Q53HV2, T-complex protein 1 subunit eta, Homo sapiens

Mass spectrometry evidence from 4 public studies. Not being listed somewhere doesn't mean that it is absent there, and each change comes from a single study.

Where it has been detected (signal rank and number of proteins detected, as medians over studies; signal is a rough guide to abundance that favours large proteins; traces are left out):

- gingival fibroblasts (Homo sapiens with Human alphaherpesvirus 1)	no. 280 of 5200 (1 study)
- coronary artery smooth muscle cells	no. 390 of 3600 (2 studies, 350 to 420)

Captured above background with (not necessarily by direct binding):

- GFP-WDR34 wild type pull-down vs GFP alone — GFP-Trap pull-downs from human RPE1 WDR34 knockout cells stably expressing GFP-tagged proteins — 2.2x (n=2)